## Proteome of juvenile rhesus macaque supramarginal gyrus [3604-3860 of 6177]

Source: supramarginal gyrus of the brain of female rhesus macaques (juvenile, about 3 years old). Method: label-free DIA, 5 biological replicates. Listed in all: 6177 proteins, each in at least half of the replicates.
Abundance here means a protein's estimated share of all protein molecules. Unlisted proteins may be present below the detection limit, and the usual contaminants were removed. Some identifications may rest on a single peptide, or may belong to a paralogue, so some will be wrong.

Tetratricopeptide repeat protein 9B (TTC9B) [H9F898]: 8.9 ppm; XK-related protein (XKR4) [F6S0I2]: 8.9 ppm; F7HJF7: 8.9 ppm; EH domain binding protein 1 (EHBP1) [F6VU81]: 8.9 ppm; COMM domain containing 4 (LOC712324) [A0A1D5QNJ5]: 8.9 ppm; Cadherin 11 (CDH11) [F7GFF0]: 8.9 ppm; A0A1D5REJ0: 8.9 ppm; Lysosomal alpha-glucosidase (GAA) [H9EXA2]: 8.8 ppm; folate gamma-glutamyl hydrolase (GGH) [F7E4X1]: 8.8 ppm; Splicing factor 3B subunit 6 (SF3B6) [A0A1D5RF54]: 8.8 ppm.
Pannexin (PANX1) [F6SDC5]: 8.8 ppm; Protein MON2 homolog (MON2) [A0A1D5Q9D6]: 8.8 ppm; A0A1D5QNG0: 8.8 ppm; Ribosome quality control complex subunit NEMF (NEMF) [F7ARM5]: 8.8 ppm, detected in 4 of 5; Receptor-type tyrosine-protein phosphatase kappa (EGK_15363) [G7MQE6]: 8.8 ppm; A0A1D5QE57: 8.8 ppm; Rho GTPase-activating protein 21 (ARHGAP21) [A0A1D5RL14]: 8.8 ppm; Golgi membrane protein 1 (GOLM1) [F7FX41]: 8.8 ppm, detected in 4 of 5; mitogen-activated protein kinase (MAPK12) [F6ZTS0]: 8.8 ppm; A0A1D5RIU6: 8.8 ppm.
Insulin-degrading enzyme (IDE) [F7EFM6]: 8.8 ppm; non-specific serine/threonine protein kinase (MAST3) [A0A1D5RII5]: 8.8 ppm; Islet cell autoantigen 1 (ICA1) [F7GQ13]: 8.8 ppm; F6WRA7: 8.8 ppm; WAS protein family homolog 1 (WASH1) [G7NAZ7]: 8.8 ppm; Calmodulin regulated spectrin associated protein family member 2 (CAMSAP2) [F6VME1]: 8.8 ppm; Uncharacterized protein (EGK_10903) [G7NLP9]: 8.8 ppm; Copine-7 (CPNE7) [H9F523]: 8.8 ppm; Tether containing UBX domain for GLUT4 (ASPSCR1) [I2CYV5]: 8.7 ppm; BTB domain-containing protein (KCTD1) [A0A1D5R8H4]: 8.7 ppm.
Protein transport protein Sec61 subunit beta (SEC61B) [F7B5P3]: 8.7 ppm; Replication protein A 32 kDa subunit (RPA2) [F7EYD7]: 8.7 ppm; Atrophin 1 (ATN1) [F7G4Z0]: 8.7 ppm; A0A1D5QUD4: 8.7 ppm; Four and a half LIM domains 2 (FHL2) [F6U4Q6]: 8.7 ppm; Protein kinase C-binding protein NELL2 (NELL2) [F7GWK3]: 8.7 ppm; Solute carrier family 15 member 2 (SLC15A2) [A0A1D5R1L0]: 8.7 ppm; Man1/Src1-like C-terminal domain-containing protein (EGK_14797) [G7MRR3]: 8.7 ppm; Protein-lysine N-trimethyltransferase SMYD5 (SMYD5) [F7FKQ3]: 8.7 ppm; Inosine-5'-monophosphate dehydrogenase (IMPDH2) [F6VXT4]: 8.7 ppm.
Wiskott-Aldrich syndrome protein family member (WASF2) [F7E520]: 8.7 ppm; SCY1-like protein 2 (SCYL2) [F7HDE5]: 8.7 ppm; C2 domain-containing protein 5 (C2CD5) [A0A1D5R696]: 8.7 ppm; Large ribosomal subunit protein bL9m (MRPL9) [F7EDQ0]: 8.7 ppm; PDZ and LIM domain 5 (PDLIM5) [A0A1D5R093]: 8.7 ppm; MHC class I antigen (Mamu-A1) [A1JUR7]: 8.7 ppm; Family with sequence similarity 81 member A (FAM81A) [G7MXK3]: 8.7 ppm; A0A1D5R0J5: 8.7 ppm; Hydroxyacylglutathione hydrolase like (HAGHL) [F7HDS9]: 8.6 ppm; A0A1D5Q7S9: 8.6 ppm.
SWI/SNF-related matrix-associated actin-dependent regulator of chromatin subfamily E member 1 (SMARCE1) [A0A1D5QFB4]: 8.6 ppm; F7FKK1: 8.6 ppm; A0A1D5QET5: 8.6 ppm, detected in 3 of 5; Interleukin-1 receptor accessory protein-like 1 (IL1RAPL1) [F7G3P2]: 8.6 ppm; TNF alpha induced protein 8 like 3 (TNFAIP8L3) [F7D0A7]: 8.6 ppm; Synaptic vesicle glycoprotein 2C (SV2C) [F7GQK5]: 8.6 ppm; Developmentally-regulated GTP-binding protein 2 (DRG2) [F7EJ47]: 8.6 ppm; F7GXK2: 8.6 ppm; Superkiller complex protein 8 (SKIC8) [F7DDS1]: 8.6 ppm; Acyl-CoA-binding domain-containing protein 6 (ACBD6) [A0A1D5QZY3]: 8.6 ppm.
Golgi transport 1B (GOLT1B) [A0A1D5R1M2]: 8.6 ppm; Laminin subunit gamma-3 (LAMC3) [F7B9R3]: 8.6 ppm; E3 ubiquitin-protein ligase ARIH1 (ARIH1) [H9FAM0]: 8.6 ppm; MAGUK p55 subfamily member 3 (MPP3) [F6ZCE9]: 8.6 ppm; non-specific serine/threonine protein kinase (STK38L) [F7E684]: 8.6 ppm; A0A1D5QS13: 8.6 ppm; Flagellum associated containing coiled-coil domains 1 (FLACC1) [F7H3V8]: 8.6 ppm; ADP ribosylation factor guanine nucleotide exchange factor 2 (ARFGEF2) [F7AUW7]: 8.6 ppm; Adenylosuccinate synthetase isozyme 1 (ADSSL1) [H9FPS2]: 8.6 ppm; 2-methoxy-6-polyprenyl-1,4-benzoquinol methylase, mitochondrial (COQ5) [G7N5Z1]: 8.6 ppm.
Iron-sulfur cluster transfer protein NUBPL (NUBPL) [A0A1D5R8A7]: 8.6 ppm; Thymocyte nuclear protein 1 (EGK_07118) [G7ND69]: 8.6 ppm; I2CYV9: 8.6 ppm; Chromosome 8 C8orf82 homolog (C8H8orf82) [F6XB79]: 8.6 ppm; UAP56-interacting factor (FYTTD1) [H9H359]: 8.5 ppm; Transmembrane anterior posterior transformation 1 (TAPT1) [F7GLW1]: 8.5 ppm; F7FF32: 8.5 ppm; F7HS50: 8.5 ppm; Ig-like domain-containing protein (EGK_11172) [G7NP22]: 8.5 ppm; NAD-dependent deacetylase sirtuin-3, mitochondrial (EGK_05805) [G7NBC0]: 8.5 ppm.
Uncharacterized protein C9orf172 (C9orf172) [H9FEF2]: 8.5 ppm; StAR related lipid transfer domain containing 10 (STARD10) [A0A1D5RCW9]: 8.5 ppm; Actin-like protein 6B (ACTL6B) [G7MNV3]: 8.5 ppm; Ubiquitin-associated protein 1 (UBAP1) [F7H7K9]: 8.5 ppm; Vacuole membrane protein 1 (VMP1) [H9G097]: 8.5 ppm; N-alpha-acetyltransferase 50 (EGK_11301) [G7MKC1]: 8.5 ppm; FACT complex subunit (SUPT16H) [G7MWS8]: 8.5 ppm; EH domain containing 2 (EHD2) [G7NNN2]: 8.5 ppm; Cornichon family AMPA receptor auxiliary protein 3 (CNIH3) [F6RG74]: 8.5 ppm, detected in 4 of 5; BAG family molecular chaperone regulator 5 (BAG5) [F6PND4]: 8.5 ppm.
Stannin (SNN) [F7C4H7]: 8.5 ppm; Neurabin-1 (PPP1R9A) [A0A1D5RHC1]: 8.5 ppm; A0A1D5QX22: 8.5 ppm; Unconventional myosin-Ic (MYO1C) [H9Z082]: 8.5 ppm; S-methyl-5'-thioadenosine phosphorylase (MTAP) [F6RQL9]: 8.5 ppm; A0A1D5QUH6: 8.5 ppm; DNA-dependent protein kinase catalytic subunit (EGK_18912) [G7MZ94]: 8.5 ppm; LSM14A mRNA processing body assembly factor (LSM14A) [A0A1D5Q772]: 8.4 ppm; Microtubule associated scaffold protein 2 (MTUS2) [F7F4A1]: 8.4 ppm; A0A1D5QDL5: 8.4 ppm.
F7HJM6: 8.4 ppm; A0A1D5QC73: 8.4 ppm; A0A1D5Q477: 8.4 ppm; Complement decay-accelerating factor (CD55) [Q9MYJ3]: 8.4 ppm; A0A1D5R2D6: 8.4 ppm; Epithelial discoidin domain-containing receptor 1 (DDR1) [F6Y722]: 8.4 ppm; LYR motif containing 9 (LYRM9) [A0A1D5R635]: 8.4 ppm; RNA guanine-7 methyltransferase activating subunit (FAM103A1) [F6SCC9]: 8.4 ppm; Copper chaperone for superoxide dismutase (CCS) [F7FL64]: 8.4 ppm; Contactin 4 (CNTN4) [F7GQV0]: 8.4 ppm.
Chimaerin (CHN1) [F7ESU8]: 8.3 ppm; U2 small nuclear RNA auxiliary factor 1 (U2AF1) [F7BT41]: 8.3 ppm; Selenoprotein T (SELENOT) [F6U3K0]: 8.3 ppm; A0A1D5QI89: 8.3 ppm; Alpha/beta hydrolase domain-containing protein 17B (ABHD17B) [F7A7W3]: 8.3 ppm; Monoacylglycerol lipase ABHD6 (ABHD6) [F7HIR3]: 8.3 ppm; Kelch-like protein 22 (SCARF2) [H9G0X4]: 8.3 ppm; Protein kinase C delta type (PRKCD) [H9EU39]: 8.3 ppm; Sulfite oxidase, mitochondrial (EGK_03782) [G7N7A9]: 8.3 ppm; Trans-golgi network protein 2 (TGOLN2) [A0A1D5QAS4]: 8.3 ppm, detected in 4 of 5.
Potassium inwardly rectifying channel subfamily J member 4 (KCNJ4) [A0A1D5RE55]: 8.3 ppm; KIF-binding protein (KIFBP) [G7N2A9]: 8.3 ppm; ATP binding cassette subfamily A member 3 (ABCA3) [F6QGN7]: 8.3 ppm; Ubiquitin carboxyl-terminal hydrolase (UCHL3) [F7ETM9]: 8.3 ppm; Scaffold protein ILK (ILK) [A0A1D5R971]: 8.3 ppm; DCC-interacting protein 13-beta (APPL2) [H9EUV7]: 8.3 ppm; Probable thioesterase PNKD (PNKD) [F6UP48]: 8.3 ppm; Gamma-butyrobetaine dioxygenase (BBOX1) [F6YUX3]: 8.3 ppm; GATA zinc finger domain containing 2B (GATAD2B) [G7MDS6]: 8.3 ppm; F6Q1W7: 8.3 ppm.
A0A1D5Q5I4: 8.3 ppm; Cancer-related nucleoside-triphosphatase (NTPCR) [H9ZEC8]: 8.3 ppm; A0A1D5QN59: 8.3 ppm; Alanine aminotransferase 1 (GPT) [F6TEF9]: 8.3 ppm; Apoptotic chromatin condensation inducer in the nucleus (ACIN1) [A0A1D5QZ94]: 8.2 ppm; G protein-coupled receptor kinase (GRK3) [H9FQI6]: 8.2 ppm; Growth hormone-inducible transmembrane protein (GHITM) [F6YLT5]: 8.2 ppm; Uridine 5'-monophosphate synthase (UMPS) [F7H6L5]: 8.2 ppm; Small G protein signaling modulator 2 (SGSM2) [A0A1D5QE25]: 8.2 ppm; acetyl-CoA carboxylase (ACACB) [F7GSL6]: 8.2 ppm, detected in 4 of 5.
Syntaxin-4 (STX4) [G7NQX9]: 8.2 ppm; Transmembrane prolyl 4-hydroxylase (EGK_11654) [G7MIP0]: 8.2 ppm; Protein argonaute-1 (AGO1) [H9FSW2]: 8.2 ppm; H/ACA ribonucleoprotein complex subunit 2 (NHP2) [I0FLZ7]: 8.2 ppm; GRB10 interacting GYF protein 2 (GIGYF2) [F6PUP5]: 8.2 ppm; Receptor expression-enhancing protein (REEP2) [H9FVE8]: 8.2 ppm; Protein VAC14 homolog (VAC14) [F6RXT2]: 8.2 ppm; WD repeat-containing protein 91 (WDR91) [F7D8K6]: 8.2 ppm; A0A1D5QE17: 8.2 ppm; DENN domain containing 10 (DENND10) [H9EVJ4]: 8.2 ppm.
Beta-1-syntrophin (SNTB1) [F7H9E7]: 8.2 ppm; non-specific serine/threonine protein kinase (MAST4) [F6SFL1]: 8.2 ppm, detected in 4 of 5; Transcription factor CP2 (TFCP2) [F7HLY3]: 8.2 ppm; Ral transcription factor IIA subunit 1 (GTF2A1) [F7H5J8]: 8.2 ppm; Large ribosomal subunit protein mL50 (MRPL50) [F7HT84]: 8.2 ppm; Transmembrane protein 160 (TMEM160) [F7FWB6]: 8.2 ppm; GID complex subunit 8 homolog (GID8) [F6U494]: 8.2 ppm; BTB domain containing 8 (EPHX4) [F7GW92]: 8.1 ppm; Mitochondrial ribosomal protein S22 (MRPS22) [A0A1D5QV35]: 8.1 ppm; Nuclease EXOG, mitochondrial (EXOG) [F6ZPL3]: 8.1 ppm.
Protein arginine methyltransferase NDUFAF7 (NDUFAF7) [F7GTQ9]: 8.1 ppm; Tyrosine--tRNA ligase (EGK_03515) [G7N6P1]: 8.1 ppm; Long-chain-fatty-acid--CoA ligase (ACSL1) [A0A1D5Q1A1]: 8.1 ppm; Large ribosomal subunit protein uL14m (MRPL14) [F7B3S2]: 8.1 ppm; vitamin-K-epoxide reductase (warfarin-sensitive) (VKORC1L1) [A0A1D5Q1P1]: 8.1 ppm; F6RIU8: 8.1 ppm; Major facilitator superfamily domain-containing protein 6 (MFSD6) [F7FBJ5]: 8.1 ppm; A0A1D5QKS0: 8.1 ppm; non-specific serine/threonine protein kinase (RPS6KA1) [A0A1D5QBJ3]: 8.1 ppm; Sorting nexin (SNX32) [F6RB92]: 8.1 ppm.
Mitochondrial antiviral-signaling protein (EGK_02625) [G7N2V5]: 8.1 ppm; Uncharacterized protein C2orf72 (C2orf72) [H9F3U8]: 8.1 ppm; Gamma-aminobutyric acid receptor subunit beta-1 (GABRB1) [G7MSU9]: 8.1 ppm; Sorting nexin-17 (SNX17) [A0A1D5QGK7]: 8.1 ppm; A0A1D5QZJ3: 8.1 ppm; Growth differentiation factor 1 (GDF1) [F6ZBU9]: 8.1 ppm; Protein tyrosine phosphatase 4A2 (PTP4A2) [H9EN39]: 8.1 ppm; Alkaline phosphatase (ALPL) [A0A1D5R5B1]: 8.1 ppm; Heat shock protein beta-8 (HSPB8) [F7HTN7]: 8 ppm; Spliceosome associated factor 3, U4/U6 recycling protein (SART3) [A0A1D5QID9]: 8 ppm.
N-acetylgalactosamine kinase (GALK2) [F7A7E8]: 8 ppm; Hemopexin (HPX) [F7C9A4]: 8 ppm; Polymerase delta-interacting protein 2 (POLDIP2) [A0A1D5Q5R0]: 8 ppm; RUS family member 1 (RUSF1) [A0A1D5RI77]: 8 ppm; 3-hydroxyanthranilate 3,4-dioxygenase (HAAO) [G7N9Y6]: 8 ppm; F7DPV1: 8 ppm; Acetyl-coenzyme A synthetase, cytoplasmic (ACSS2) [F7EMD9]: 8 ppm; Mitochondrial import inner membrane translocase subunit Tim21 (TIMM21) [F7FB39]: 8 ppm; Kv channel-interacting protein 4 (KCNIP4) [H9EPC7]: 8 ppm; E3 ubiquitin-protein ligase CBL (CBL) [A0A1D5RFE7]: 8 ppm.
IK cytokine (IK) [H9EPN6]: 8 ppm; Large ribosomal subunit protein mL49 (MRPL49) [F6ZWE1]: 8 ppm; Retinol binding protein 1 (RBP1) [F7A9X9]: 8 ppm; Laminin G domain-containing protein (F6VZB6): 8 ppm, detected in 4 of 5; Golgi apparatus protein 1 (GLG1) [A0A1D5Q1M7]: 8 ppm; Dedicator of cytokinesis 11 (DOCK11) [F7D203]: 8 ppm; Mediator complex subunit 17 (C14H11orf54) [F6ZAJ9]: 8 ppm; Double-stranded RNA-binding protein Staufen homolog 1 (STAU1) [F7AER2]: 8 ppm; Nucleolar and coiled-body phosphoprotein 1 (NOLC1) [A0A1D5R0X1]: 8 ppm; Leucine rich repeat and Ig domain containing 2 (LINGO2) [F7HGM2]: 7.9 ppm.
Gamma-aminobutyric acid receptor-associated protein (LOC702827) [A0A1D5RJP8]: 7.9 ppm; Metastasis associated 1 (MTA1) [H9G1M8]: 7.9 ppm; A0A1D5Q088: 7.9 ppm; A0A1D5Q6T1: 7.9 ppm; Beta-2-syntrophin (VPS4A) [F6TV85]: 7.9 ppm; Bromodomain containing 4 (BRD4) [F7FHI3]: 7.9 ppm; Phosphatidate cytidylyltransferase (CDS1) [F7H8N4]: 7.9 ppm; Small ribosomal subunit protein uS5m (ZNF514) [H9FYL6]: 7.9 ppm; A0A1D5Q9Q0: 7.9 ppm; Kinase suppressor of ras 1 (KSR1) [F7F1U6]: 7.9 ppm.
Echinoderm microtubule-associated protein-like 2 isoform 1 (EML2) [H9F9C7]: 7.9 ppm; Protein phosphatase 1 regulatory subunit 3F isoform 1 (PPP1R3F) [I2CUT1]: 7.9 ppm; Netrin receptor DCC (DCC) [F6RRI0]: 7.9 ppm; RING-type E3 ubiquitin transferase (FSD1L) [A0A1D5QBB4]: 7.9 ppm; WD repeat-containing protein 20 isoform 3 (WDR20) [H9ELU0]: 7.9 ppm; F6XVV5: 7.9 ppm; Serine/threonine-protein kinase LMTK2 (LMTK2) [F6SCY7]: 7.9 ppm; Ribosyldihydronicotinamide dehydrogenase [quinone] (NQO2) [F6THB0]: 7.9 ppm; Putative transferase CAF17, mitochondrial (C1orf69) [H9F3M4]: 7.9 ppm; Ran-binding protein 3 (RANBP3) [F7HI87]: 7.9 ppm.
A0A1D5QUA2: 7.9 ppm; WAS/WASL interacting protein family member 3 (WIPF3) [A0A1D5RB54]: 7.9 ppm; Coatomer subunit gamma (COPG2) [F6S6K6]: 7.9 ppm; Low-density lipoprotein receptor-related protein 1B (LRP1B) [F6YL51]: 7.9 ppm; Metabotropic glutamate receptor 5 (GRM5) [Q8MIK8]: 7.9 ppm; GOLD domain-containing protein (EGK_18416) [G7MYW5]: 7.8 ppm; Protein phosphatase 1 regulatory subunit 16A (PPP1R16A) [F6TEI7]: 7.8 ppm; Citramalyl-CoA lyase, mitochondrial (CLYBL) [F7ETT5]: 7.8 ppm; Intersectin 2 (ITSN2) [A0A1D5Q404]: 7.8 ppm; Holocytochrome c-type synthase (HCCS) [G7NS87]: 7.8 ppm.
Adenylate cyclase type 1 (ADCY1) [F7HUD3]: 7.8 ppm; C-terminal-binding protein 2 (CTBP2) [F7ERU1]: 7.8 ppm; A0A1D5R1D3: 7.8 ppm; Metal transporter (EGK_19963) [G7N0V9]: 7.8 ppm; Endoplasmic reticulum membrane protein complex subunit 7 (EMC7) [F7GVU4]: 7.8 ppm; Copine-2 (EGK_12814) [F6Q006]: 7.8 ppm; Neuroligin-1 (NLGN1) [F6RUI6]: 7.8 ppm; Nonsense-mediated mRNA decay factor SMG8 (SMG8) [F7HS41]: 7.8 ppm; Beta-catenin-like protein 1 (CTNNBL1) [F7HE23]: 7.8 ppm; Epoxide hydrolase (EPHX1) [F6XTA5]: 7.8 ppm.
Transmembrane protein 94 (TMEM94) [F7H5Q4]: 7.8 ppm; F7H0J5: 7.7 ppm; Brain-specific angiogenesis inhibitor 1 (BAI1) [H9FBN4]: 7.7 ppm; Protein-S-isoprenylcysteine O-methyltransferase (ICMT) [F7H607]: 7.7 ppm; Regulator of MON1-CCZ1 complex (C18orf8) [H9YZM4]: 7.7 ppm; Ubiquinol-cytochrome c chaperone domain-containing protein (EGK_02467) [G7N4Z5]: 7.7 ppm; Metabotropic glutamate receptor 1 (GRM1) [I2CU04]: 7.7 ppm; F6VEP0: 7.7 ppm; A0A1D5Q108: 7.7 ppm; Immunoglobulin lambda variable 3-9 (H9H302): 7.7 ppm, detected in 4 of 5.
Transmembrane protein 9 (TMEM9) [F6ZEB5]: 7.7 ppm; Cadherin EGF LAG seven-pass G-type receptor 2 (CELSR2) [F6SGH4]: 7.7 ppm; Large ribosomal subunit protein mL54 (MRPL54) [G7NLV3]: 7.7 ppm; TSC22 domain family member 4 (TSC22D4) [H9G096]: 7.7 ppm; Alpha-tocopherol transfer protein-like (TTPAL) [F6S6M9]: 7.7 ppm; NHL repeat-containing protein 2 (NHLRC2) [A0A1D5QBG4]: 7.7 ppm; Collagen alpha-3(VI) chain (EGK_04932) [G7N991]: 7.7 ppm.